Title: Organic acids and other polar metabolites in human vitreous humor from epiretinal membrane patients (HILIC LC-MS, negative mode)

Vitreous humor was collected during surgery from the region next to an epiretinal membrane in patients who had not received anti-VEGF or laser therapy. These samples are the control group for a study of proliferative diabetic retinopathy. Extracts were run by hydrophilic-interaction chromatography with negative-mode mass spectrometry, which favours organic acids and other anions.

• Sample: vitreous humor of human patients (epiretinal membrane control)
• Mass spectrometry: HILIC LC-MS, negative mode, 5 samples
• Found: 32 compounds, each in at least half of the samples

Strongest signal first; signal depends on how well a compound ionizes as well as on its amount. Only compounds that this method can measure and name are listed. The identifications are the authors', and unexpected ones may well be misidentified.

1. alpha-Hydroxybutyric acid or beta-Hydroxybutyric acid
2. Aconitic acid
3. Citric acid
4. 2-Oxoglutaric acid
5. Methylmalonic acid
6. Lactic acid
7. Fucose
8. N-Acetylalanine
9. 3-Methyladipic acid or Pimelic acid
10. Leucine or Isoleucine
11. Inositol
12. Malondialdehyde
13. Uric acid
14. Homovanillic acid
15. Uridine
16. Sebacic acid
17. Succinic acid
18. Malic acid
19. 4-Methylcatechol
20. Fumaric acid or Maleic acid
21. Pantothenic acid
22. Uracil
23. Ribothymidine
24. 3-Methyl-2-oxovaleric acid or 4-Methyl-2-oxovaleric acid
25. Malonic acid
26. Quinic acid
27. Adipic acid
28. Thymine
29. Azelaic acid
30. Glucuronic acid
31. Suberic acid
32. Glycerol 3-phosphate

The list is dominated by a hydroxybutyric acid (alpha and beta forms not distinguished) and by the citric-acid-cycle intermediates aconitate, citrate and 2-oxoglutarate; succinate, malate and fumarate (or maleate) are far lower. Aconitate can partly arise from citrate losing water in the ion source.